# Sus scrofa RNF126 – RING-type E3 ubiquitin transferase

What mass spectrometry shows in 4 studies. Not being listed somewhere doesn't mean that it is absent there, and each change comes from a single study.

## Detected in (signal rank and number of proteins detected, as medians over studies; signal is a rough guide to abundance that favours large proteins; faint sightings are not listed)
- pancreatic ductal organoids	#3000 of 8300 (1 study)
- longissimus dorsi muscle	#3300 of 5100 (1 study)
- pancreas	#3600 of 6000 (1 study)
- lung	#4000 of 6100 (1 study)